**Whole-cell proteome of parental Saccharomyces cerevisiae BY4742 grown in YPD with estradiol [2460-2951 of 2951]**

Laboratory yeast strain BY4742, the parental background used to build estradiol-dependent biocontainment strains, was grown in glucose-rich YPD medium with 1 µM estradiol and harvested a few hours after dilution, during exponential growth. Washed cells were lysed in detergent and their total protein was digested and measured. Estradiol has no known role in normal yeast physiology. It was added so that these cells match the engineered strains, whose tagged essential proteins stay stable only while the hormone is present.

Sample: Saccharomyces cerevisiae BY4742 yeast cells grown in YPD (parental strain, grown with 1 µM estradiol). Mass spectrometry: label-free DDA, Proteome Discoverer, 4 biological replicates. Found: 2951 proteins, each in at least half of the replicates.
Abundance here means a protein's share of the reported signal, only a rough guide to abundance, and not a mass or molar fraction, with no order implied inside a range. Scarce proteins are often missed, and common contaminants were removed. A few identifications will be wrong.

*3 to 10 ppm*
symbol	protein
ADA2	SAGA complex subunit ADA2
ADD37	Alpha1-proteinase inhibitor-degradation deficient protein 37
ADH2	Alcohol dehydrogenase 2
ADH5	Alcohol dehydrogenase 5
ADR1	Regulatory protein ADR1
AIM46	Altered inheritance of mitochondria protein 46, mitochondrial
ATG3	Autophagy-related protein 3
BIM1	Protein BIM1
BNI4	Protein BNI4
BOL1	BolA-like protein 1
BUD32	EKC/KEOPS complex subunit BUD32
CAB4	Phosphopantetheine adenylyltransferase
CHS7	Chitin synthase export chaperone
CHZ1	Histone H2A.Z-specific chaperone CHZ1
CMK1	Calcium/calmodulin-dependent protein kinase I
COA1	Cytochrome c oxidase assembly factor 1
COQ2	4-hydroxybenzoate polyprenyltransferase, mitochondrial
CST6	ATF/CREB activator 2
CTT1	Catalase T
CWC25	Pre-mRNA-splicing factor CWC25
DAP1	Damage response protein 1
DAS2	Putative uridine kinase DAS2
DHR2	Probable ATP-dependent RNA helicase DHR2
DPB3	DNA polymerase epsilon subunit C
DRN1	CWF19-like protein DRN1
EDC1	Enhancer of mRNA-decapping protein 1
ERV1	Mitochondrial FAD-linked sulfhydryl oxidase ERV1
FCF1	rRNA-processing protein FCF1
FMC1	ATP synthase assembly factor FMC1, mitochondrial
FMP25	Protein FMP25, mitochondrial
FOL3	Dihydrofolate synthetase
FRQ1	Calcium-binding protein NCS-1
GEF1	Anion/proton exchange transporter GEF1
GPB1	Guanine nucleotide-binding protein subunit beta 1
GYP5	GTPase-activating protein GYP5
HDA1	Histone deacetylase HDA1
HEH2	Inner nuclear membrane protein HEH2
HIF1	HAT1-interacting factor 1
HOB2	Protein YPR117W
HPR1	THO complex subunit HPR1
HSM3	DNA mismatch repair protein HSM3
IES3	Ino eighty subunit 3
IES4	Ino eighty subunit 4
IES6	Chromatin-remodeling complex subunit IES6
ISU1	Iron sulfur cluster assembly protein 1, mitochondrial
ISW2	ISWI chromatin-remodeling complex ATPase ISW2
KAP114	Importin subunit beta-5
LEC1	PX domain-containing protein LEC1
MAD1	Spindle assembly checkpoint component MAD1
MAK10	N-alpha-acetyltransferase 35, NatC auxiliary subunit
MDG1	Signal transduction protein MDG1
MDL2	ATP-dependent permease MDL2, mitochondrial
MDR1	GTPase-activating protein GYP2
MED1	Mediator of RNA polymerase II transcription subunit 1
MET2	Homoserine O-acetyltransferase
MOB1	DBF2 kinase activator protein MOB1
MRP10	Small ribosomal subunit protein mS37
MRP20	Large ribosomal subunit protein uL23m
MRP21	Small ribosomal subunit protein bS21m
MRP4	Small ribosomal subunit protein uS2m
MRPL15	Large ribosomal subunit protein mL57
MRPL20	Large ribosomal subunit protein mL58
MRPL25	Large ribosomal subunit protein mL59
MRPS12	Small ribosomal subunit protein uS12m
MUD2	Splicing factor MUD2
MZM1	Mitochondrial zinc maintenance protein 1, mitochondrial
NAS2	Probable 26S proteasome regulatory subunit p27
NCA2	Nuclear control of ATPase protein 2
NCS2	Cytoplasmic tRNA 2-thiolation protein 2
NCS6	Cytoplasmic tRNA 2-thiolation protein 1
NMD4	Nonsense-mediated decay protein 4
NUP85	Nucleoporin NUP85
NUT1	Mediator of RNA polymerase II transcription subunit 5
OPI10	Protein OPI10
OST6	Dolichyl-diphosphooligosaccharide--protein glycosyltransferase subunit OST6
PDE1	3',5'-cyclic-nucleotide phosphodiesterase 1
PDE2	3',5'-cyclic-nucleotide phosphodiesterase 2
PDP3	NuA3 HAT complex component PDP3
PEX19	Peroxisomal membrane protein import receptor PEX19
PHO2	Regulatory protein PHO2
PLB2	Lysophospholipase 2
PMD1	Negative regulator of sporulation PMD1
PMT6	Dolichyl-phosphate-mannose--protein mannosyltransferase 6
POP5	Ribonuclease P/MRP protein subunit POP5
POP7	Ribonucleases P/MRP protein subunit POP7
POP8	Ribonucleases P/MRP protein subunit POP8
PPM1	Leucine carboxyl methyltransferase 1
PPM2	tRNA wybutosine-synthesizing protein 4
PRP21	Pre-mRNA-splicing factor PRP21
PRP6	Pre-mRNA-splicing factor 6
RAM1	Protein farnesyltransferase subunit beta
RCO1	Transcriptional regulatory protein RCO1
RCY1	Recyclin-1
RIM2	Mitochondrial pyrimidine nucleotide transporter RIM2
RRF1	Ribosome-recycling factor, mitochondrial
RSC30	Chromatin structure-remodeling complex protein RSC30
RSE1	Pre-mRNA-splicing factor RSE1
RSM19	Small ribosomal subunit protein uS19m
RTT107	Regulator of Ty1 transposition protein 107
RUP1	UBA domain-containing protein RUP1
SAP185	SIT4-associating protein SAP185
SAP30	Transcriptional regulatory protein SAP30
SCM4	Protein SCM4
SEC11	Signal peptidase complex catalytic subunit SEC11
SHE4	SWI5-dependent HO expression protein 4
SSL1	General transcription and DNA repair factor IIH subunit SSL1
STE18	Guanine nucleotide-binding protein subunit gamma
SYG1	Protein SYG1
TAP42	Type 2A phosphatase-associated protein 42
TFC7	Transcription factor tau 55 kDa subunit
THI20	Hydroxymethylpyrimidine/phosphomethylpyrimidine kinase THI20
THI6	Thiamine biosynthetic bifunctional enzyme
THP2	THO complex subunit THP2
TMA10	Translation machinery-associated protein 10
TRS23	Trafficking protein particle complex subunit 23
UBP12	Ubiquitin carboxyl-terminal hydrolase 12
UFE1	Syntaxin UFE1
XDJ1	DnaJ protein homolog XDJ1
YBR287W	Uncharacterized transporter YBR287W
YCL012C	UPF0357 protein YCL012C
YGL140C	Uncharacterized membrane protein YGL140C
YIP5	Protein YIP5
YJL049W	Uncharacterized protein YJL049W
YKL063C	Uncharacterized protein YKL063C
YKL091C	CRAL-TRIO domain-containing protein YKL091C
YMC2	Carrier protein YMC2, mitochondrial
YNL040W	Putative alanyl-tRNA editing protein alaX
YPK9	Vacuolar cation-transporting ATPase YPK9

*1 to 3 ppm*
gene	name
AFG1	Protein AFG1
AIM10	Probable proline--tRNA ligase, mitochondrial
AIM39	Altered inheritance of mitochondria protein 39, mitochondrial
AIR2	Protein AIR2
ALG6	Dolichyl pyrophosphate Man9GlcNAc2 alpha-1,3-glucosyltransferase
ALY2	Arrestin-related trafficking adapter 3
ANT1	Peroxisomal adenine nucleotide transporter 1
AOS1	DNA damage tolerance protein RHC31
APA2	Diadenosine 5',5'''-P1,P4-tetraphosphate phosphorylase 2
APL1	AP-2 complex subunit beta
APL3	AP-2 complex subunit alpha
ARE1	Sterol O-acyltransferase 1
ASK10	Activator of SKN7 protein 10
ATG33	Autophagy-related protein 33
AVT3	Vacuolar amino acid transporter 3
AXL2	Axial budding pattern protein 2
BAP3	Valine amino-acid permease
BCD1	Box C/D snoRNA protein 1
BDP1	Transcription factor TFIIIB component B''
BNI1	Protein BNI1
BOI1	BEM1-interacting protein 1
BOR1	Boron transporter 1
BPT1	Bile pigment transporter 1
BRF1	Transcription factor IIIB 70 kDa subunit
BRN1	Condensin complex subunit 2
BST1	GPI inositol-deacylase
BUD17	Putative pyridoxal kinase BUD17
BUD2	Inhibitory regulator protein BUD2/CLA2
BUD3	Bud site selection protein 3
BUD31	Pre-mRNA-splicing factor BUD31
BUD6	Bud site selection protein 6
BUG1	Binder of USO1 and GRH1 protein 1
CAB3	Coenzyme A biosynthesis protein 3
CCL1	Cyclin CCL1
CDC25	Cell division control protein 25
CEM1	3-oxoacyl-[acyl-carrier-protein] synthase homolog
CFT1	Protein CFT1
CHS1	Chitin synthase 1
CIA1	Cytosolic iron-sulfur protein assembly protein 1
COA6	Cytochrome c oxidase assembly factor 6
COG4	Conserved oligomeric Golgi complex subunit 4
COQ10	Coenzyme Q-binding protein COQ10, mitochondrial
COQ8	Atypical kinase COQ8, mitochondrial
COX8	Cytochrome c oxidase subunit 8, mitochondrial
COX9	Cytochrome c oxidase subunit 9, mitochondrial
CPR2	Peptidyl-prolyl cis-trans isomerase B
CSA1	CDC5 pindle pole body anchor protein 1
CSC1	Calcium permeable stress-gated cation channel 1
CSG2	Mannosyl phosphorylinositol ceramide synthase regulatory protein CSG2
CTK2	CTD kinase subunit beta
CTK3	CTD kinase subunit gamma
CUE3	RQC trigger complex subunit CUE3
CYT2	Holocytochrome-c1 synthase
DBR1	Lariat debranching enzyme
DEP1	Transcriptional regulatory protein DEP1
DSE4	Glucan endo-1,3-beta-D-glucosidase 1
DSS4	Protein DSS4
DUF1	DUB-associated factor 1
DUG3	Probable glutamine amidotransferase DUG3
DUO1	DASH complex subunit DUO1
DUS4	tRNA-dihydrouridine(20a/20b) synthase [NAD(P)+]
ECM2	Pre-mRNA-splicing factor SLT11
ECM30	Protein ECM30
ECM4	Glutathione S-transferase omega-like 2
EGO2	Protein EGO2
ENV9	Probable oxidoreductase ENV9
ERD2	ER lumen protein-retaining receptor
ERG29	Ergosterol biosynthesis protein 29
ERP3	Protein ERP3
EXO84	Exocyst complex component EXO84
FAP1	FKBP12-associated protein 1
FAU1	5-formyltetrahydrofolate cyclo-ligase
FKH2	Fork head protein homolog 2
FLC3	Putative flavin carrier protein 3
FMN1	Riboflavin kinase
FMP10	Uncharacterized mitochondrial membrane protein FMP10
FMP46	Putative redox protein FMP46, mitochondrial
FPK1	Flippase kinase 1
FPS1	Glycerol uptake/efflux facilitator protein
FTH1	Iron transporter FTH1
FZF1	Zinc finger protein FZF1
GCG1	Glutathione-specific gamma-glutamylcyclotransferase
GCY1	Glycerol 2-dehydrogenase (NADP(+))
GDE1	Glycerophosphocholine phosphodiesterase GDE1
GEA1	ARF guanine-nucleotide exchange factor 1
GND2	6-phosphogluconate dehydrogenase, decarboxylating 2
GON7	EKC/KEOPS complex subunit GON7
GPN2	GPN-loop GTPase 2
GTT3	Glutathione transferase 3
GYL1	Probable GTPase-activating protein GYL1
GYP7	GTPase-activating protein GYP7
HAA1	Transcriptional activator HAA1
HBN1	Putative nitroreductase HBN1
HCS1	DNA polymerase alpha-associated DNA helicase A
HDA2	HDA1 complex subunit 2
HDA3	HDA1 complex subunit 3
HEM4	Uroporphyrinogen-III synthase
HFI1	SAGA complex subunit HFI1
HOS2	Probable histone deacetylase HOS2
HSH155	U2 snRNP component HSH155
HSL7	Protein arginine N-methyltransferase HSL7
HSV2	SVP1-like protein 2
HXT4	Low-affinity glucose transporter HXT4
HXT6	High-affinity hexose transporter HXT6
IDS2	IME2-dependent-signaling protein
IGD1	Inhibitor of glycogen debranching 1
IML1	Vacuolar membrane-associated protein IML1
IRA1	Inhibitory regulator protein IRA1
IRA2	Inhibitory regulator protein IRA2
IST1	Vacuolar protein sorting-associated protein IST1
ISY1	Pre-mRNA-splicing factor ISY1
JEM1	DnaJ-like chaperone JEM1
JJJ3	Diphthamide biosynthesis protein 4
KEX2	Kexin
KIC1	Serine/threonine-protein kinase KIC1
KKQ8	Probable serine/threonine-protein kinase KKQ8
KTR7	Probable mannosyltransferase KTR7
LAM6	Membrane-anchored lipid-binding protein LAM6
LDB19	Protein LDB19
LOT5	Protein LOT5
LPP1	Lipid phosphate phosphatase 1
MAM3	Protein MAM3
MDS3	Negative regulator of sporulation MDS3
MED7	Mediator of RNA polymerase II transcription subunit 7
MED8	Mediator of RNA polymerase II transcription subunit 8
MET18	DNA repair/transcription protein MET18/MMS19
MET31	Transcriptional regulator MET31
MET8	Siroheme biosynthesis protein MET8
MHO1	MEMO1 family protein MHO1
MIC12	MICOS complex subunit MIC12
MIC27	MICOS complex subunit MIC27
MIT1	Transcriptional regulator MIT1
MMM1	Maintenance of mitochondrial morphology protein 1
MPC1	Mitochondrial pyruvate carrier 1
MPC2	Mitochondrial pyruvate carrier 2
MPH1	ATP-dependent DNA helicase MPH1
MRP17	Small ribosomal subunit protein bS6m
MRPL11	Large ribosomal subunit protein uL10m
MRPL16	Large ribosomal subunit protein uL16m
MRPL24	Large ribosomal subunit protein bL28m
MRPL38	Large ribosomal subunit protein uL14m
MRPL51	Large ribosomal subunit protein mL43
MRPL6	Large ribosomal subunit protein uL6m
MRPL9	Large ribosomal subunit protein uL3m
MRPS18	Small ribosomal subunit protein uS11m
MRPS9	Small ribosomal subunit protein uS9m
MSB1	Morphogenesis-related protein MSB1
MSC2	Probable zinc transporter MSC2
MTF1	Mitochondrial transcription factor 1
MTR10	mRNA transport regulator MTR10
MUK1	Protein MUK1
NAF1	H/ACA ribonucleoprotein complex non-core subunit NAF1
NBP35	Cytosolic Fe-S cluster assembly factor NBP35
NGG1	SAGA complex subunit NGG1
NMA2	Nicotinamide/nicotinic acid mononucleotide adenylyltransferase 2
NPR1	Nitrogen permease reactivator protein
NST1	Stress response protein NST1
OCA2	Tyrosine-protein phosphatase-like protein OCA2
OCA5	Oxidant-induced cell-cycle arrest protein 5
OPI3	Phosphatidyl-N-methylethanolamine N-methyltransferase
OPY1	Pleckstrin homology domain protein OPY1
ORC1	Origin recognition complex subunit 1
ORC4	Origin recognition complex subunit 4
OTU1	Ubiquitin thioesterase OTU1
OXR1	Oxidation resistance protein 1
PAD1	Flavin prenyltransferase PAD1, mitochondrial
PBA1	Proteasome chaperone 1
PBP2	PAB1-binding protein 2
PCL6	PHO85 cyclin-6
PDC2	Protein PDC2
PET123	Small ribosomal subunit protein mS26
PET191	Mitochondrial protein PET191
PEX5	Peroxisomal targeting signal receptor
PGA1	GPI mannosyltransferase 2 subunit PGA1
PIH1	Protein interacting with Hsp90 1
PMC1	Calcium-transporting ATPase 2
PNG1	Peptide-N(4)-(N-acetyl-beta-glucosaminyl)asparagine amidase
POA1	ADP-ribose 1''-phosphate phosphatase
POL31	DNA polymerase delta small subunit
POS5	NADH kinase POS5, mitochondrial
PPH3	Serine/threonine-protein phosphatase 4 catalytic subunit
PPN2	Zinc-dependent endopolyphosphatase
PRI2	DNA primase large subunit
PRP11	Pre-mRNA-splicing factor PRP11
PRP2	Pre-mRNA-splicing factor ATP-dependent RNA helicase-like protein PRP2
PRP9	Pre-mRNA-splicing factor PRP9
PSY2	Serine/threonine-protein phosphatase 4 regulatory subunit 3
PTP3	Tyrosine-protein phosphatase 3
PUF2	mRNA-binding protein PUF2
RAD5	DNA repair protein RAD5
RAD50	DNA repair protein RAD50
RAF1	Trans-acting factor D
RAV1	Regulator of V-ATPase in vacuolar membrane protein 1
RBA50	RNA polymerase II-associated protein RBA50
RFT1	Man(5)GlcNAc(2)-PP-dolichol translocation protein RFT1
RGI1	Respiratory growth induced protein 1
RIM20	pH-response regulator protein palA/RIM20
RMD1	Sporulation protein RMD1
RMD8	Sporulation protein RMD8
RMD9	RNA-binding protein RMD9, mitochondrial
RNY1	Ribonuclease T2-like
ROM2	RHO1 GDP-GTP exchange protein 2
RPP1A	Large ribosomal subunit protein P1A
RQT4	RQC trigger complex subunit RQT4
RTT106	Histone chaperone RTT106
SAD1	Pre-mRNA-splicing factor SAD1
SAN1	Protein SAN1
SAY1	Steryl acetyl hydrolase 1
SBE22	Protein SBE22
SCO1	Protein SCO1, mitochondrial
SCO2	Protein SCO2, mitochondrial
SCW10	Probable family 17 glucosidase SCW10
SCW11	Probable family 17 glucosidase SCW11
SDC1	COMPASS component SDC1
SDS3	Transcriptional regulatory protein SDS3
SDT1	Suppressor of disruption of TFIIS
SEC39	Protein transport protein SEC39
SIF2	SIR4-interacting protein SIF2
SKG1	Suppressor of lethality of KEX2 GAS1 double null mutant protein 1
SLK19	Kinetochore protein SLK19
SML1	Ribonucleotide reductase inhibitor protein SML1
SNA4	Protein SNA4
SNF2	Transcription regulatory protein SNF2
SNT1	Probable DNA-binding protein SNT1
SOG2	Leucine-rich repeat-containing protein SOG2
SPC110	Spindle pole body component 110
SPC25	Kinetochore protein SPC25
SPC42	Spindle pole body component SPC42
SPO14	Phospholipase D1
SPT2	Protein SPT2
SPT3	SAGA complex subunit SPT3
SPT7	SAGA complex subunit SPT7
SSK2	MAP kinase kinase kinase SSK2
STE50	Protein STE50
SWI1	SWI/SNF chromatin-remodeling complex subunit SWI1
SYF2	Pre-mRNA-splicing factor SYF2
SYN8	Syntaxin-8
TAF2	Transcription initiation factor TFIID subunit 2
TAF9	SAGA complex/transcription factor TFIID complex subunit TAF9
TAH11	Cell division cycle protein CDT1
TCO89	Target of rapamycin complex 1 subunit TCO89
TES1	Peroxisomal acyl-coenzyme A thioester hydrolase 1
TFB4	General transcription and DNA repair factor IIH subunit TFB4
TFC1	Transcription factor tau 95 kDa subunit
TFC4	Transcription factor tau 131 kDa subunit
TIM22	Mitochondrial import inner membrane translocase subunit TIM22
TMA23	Protein TMA23
TMC1	AN1-type zinc finger protein TMC1
TMN2	Transmembrane 9 superfamily member 2
TMT1	Trans-aconitate 3-methyltransferase
TOS7	Uncharacterized membrane protein TOS7
TPM2	Tropomyosin-2
TPO2	Polyamine transporter 2
TRM12	tRNA wybutosine-synthesizing protein 2
TRS130	Trafficking protein particle complex II-specific subunit 130
TRS33	Trafficking protein particle complex subunit 33
TRS85	Trafficking protein particle complex III-specific subunit 85
UGO1	Mitochondrial fusion and transport protein UGO1
UTR1	NAD(+) kinase
VAR1	Small ribosomal subunit protein uS3m
VFA1	VPS4-associated protein 1
VHT1	Vitamin H transporter
VID22	Vacuolar import and degradation protein 22
VMA22	Vacuolar ATPase assembly protein VMA22
VPS27	Vacuolar protein sorting-associated protein 27
VPS33	Vacuolar protein sorting-associated protein 33
VPS9	Vacuolar protein sorting-associated protein 9
XKS1	Xylulose kinase
YAK1	Dual specificity protein kinase YAK1
YAT1	Putative mitochondrial carnitine O-acetyltransferase
YBL029C-A	UPF0768 protein YBL029C-A
YBP2	YAP1-binding protein 2
YBR238C	RNA-binding protein RMD9-like, mitochondrial
YCR061W	Uncharacterized membrane protein YCR061W
YDL157C	Uncharacterized protein YDL157C, mitochondrial
YDR415C	Probable aminopeptidase YDR415C
YEH2	Sterol esterase 2
YEL043W	Uncharacterized protein YEL043W
YER034W	Uncharacterized protein YER034W
YFH7	ATP-dependent kinase YFH7
YGR250C	Uncharacterized RNA-binding protein YGR250C
YGR283C	Putative methyltransferase YGR283C
YHR097C	Uncharacterized protein YHR097C
YJL133C-A	Uncharacterized protein YJL133C-A
YLR108C	BTB/POZ domain-containing protein YLR108C
YLR407W	Uncharacterized protein YLR407W
YML119W	Uncharacterized protein YML119W
YMR124W	Uncharacterized protein YMR124W
YNL050C	Uncharacterized protein YNL050C
YNR040W	Uncharacterized protein YNR040W
YOR385W	Uncharacterized protein YOR385W
YOS9	Protein OS-9 homolog
YPD1	Phosphorelay intermediate protein YPD1
YPL067C	Uncharacterized protein YPL067C
YPR089W	Dilute domain-containing protein YPR089W
YPR098C	Uncharacterized mitochondrial outer membrane protein YPR098C
YRB30	Ran-specific GTPase-activating protein 30
YSC83	UPF0744 protein YSC83
YSH1	Endoribonuclease YSH1
ZDS1	Protein ZDS1
ZRT3	Zinc-regulated transporter 3

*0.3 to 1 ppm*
gene	protein_name
ACF4	Assembly-complementing factor 4
AGP1	General amino acid permease AGP1
AGX1	Alanine--glyoxylate aminotransferase 1
AIF1	Apoptosis-inducing factor 1
AIM21	Altered inheritance of mitochondria protein 21
ANR2	Uncharacterized protein ANR2
ARK1	Actin-regulating kinase 1
BUD14	Bud site selection protein 14
CAB5	Dephospho-CoA kinase CAB5
CBF2	Centromere DNA-binding protein complex CBF3 subunit A
CDC123	Translation initiation factor eIF2 assembly protein
COG6	Conserved oligomeric Golgi complex subunit 6
COG7	Conserved oligomeric Golgi complex subunit 7
COG8	Conserved oligomeric Golgi complex subunit 8
CRT10	Protein CRT10
DML1	Protein DML1
EAR1	Protein EAR1
FKH1	Fork head protein homolog 1
FMP27	Protein FMP27, mitochondrial
FRE7	Ferric/cupric reductase transmembrane component 7
GCR2	Glycolytic genes transcriptional activator GCR2
GYP1	GTPase-activating protein GYP1
IFH1	Protein IFH1
IGO1	mRNA stability protein IGO1
ISA2	Iron-sulfur assembly protein 2
LAS21	GPI ethanolamine phosphate transferase 2
MGA2	Protein MGA2
MMP1	S-methylmethionine permease 1
MSN2	Zinc finger protein MSN2
NBP2	NAP1-binding protein 2
NIT2	Deaminated glutathione amidase
NNF2	Protein NNF2
OPI1	Transcriptional repressor OPI1
PAH1	Phosphatidic acid phosphohydrolase 1
PAN2	PAN2-PAN3 deadenylation complex catalytic subunit PAN2
PET100	Protein PET100, mitochondrial
PKH1	Serine/threonine-protein kinase PKH1
PRP22	Pre-mRNA-splicing factor ATP-dependent RNA helicase PRP22
PRP4	U4/U6 small nuclear ribonucleoprotein PRP4
PTI1	Protein PTI1
PTR2	Peptide transporter PTR2
RCF1	Respiratory supercomplex factor 1, mitochondrial
RGP1	Guanine nucleotide exchange factor subunit RGP1
RSC1	Chromatin structure-remodeling complex subunit RSC1
RTK1	Probable serine/threonine-protein kinase RTK1
SAC3	Nuclear mRNA export protein SAC3
SDH3	Succinate dehydrogenase [ubiquinone] cytochrome b subunit, mitochondrial
SEI1	Seipin
SEN34	tRNA-splicing endonuclease subunit SEN34
SIP1	SNF1 protein kinase subunit beta-1
SOK1	Protein SOK1
SQS1	Protein SQS1
SRB4	Mediator of RNA polymerase II transcription subunit 17
STE14	Protein-S-isoprenylcysteine O-methyltransferase
SYC1	Protein SYC1
TEX1	Protein TEX1
THP3	Protein THP3
TLG1	t-SNARE affecting a late Golgi compartment protein 1
TRM13	tRNA:m(4)X modification enzyme TRM13
TUB4	Tubulin gamma chain
VPS53	Vacuolar protein sorting-associated protein 53
YGL185C	Putative 2-hydroxyacid dehydrogenase YGL185C
YPL247C	WD repeat-containing protein YPL247C